Cytoplasmic 60S subunit biogenesis factor REI1 homolog 1 (REIL1), Arabidopsis thaliana

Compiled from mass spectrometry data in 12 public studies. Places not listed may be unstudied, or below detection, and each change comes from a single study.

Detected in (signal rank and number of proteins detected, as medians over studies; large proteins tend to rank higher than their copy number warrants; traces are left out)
• root	no. 2600 of 4700 (2 studies, 2300 to 2900)
• seed	no. 4000 of 7800 (1 study)
• seedling	no. 4000 of 6100 (5 studies, 2500 to 4600)
• whole plant	no. 5200 of 7700 (2 studies, 3300 to 7100)

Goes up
• carbon starvation vs control with carbon, in atg5 knockout — Arabidopsis thaliana plants — 1.7× (n=4)
• carbon starvation vs control with carbon, in atg8 nine-gene mutant — Arabidopsis thaliana plants — 1.6× (n=4)

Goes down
• 10 mM KNO3 vs 1 mM KNO3, in anac mutant — roots of 11-day-old Arabidopsis thaliana seedlings — 14× (n=3)
• Cvi-0 vs Col-0, imbibed seeds, monosomal fraction — seeds of Arabidopsis thaliana accession Cvi-0 vs seeds of Arabidopsis thaliana accession Col-0 — 7.5× (n=3)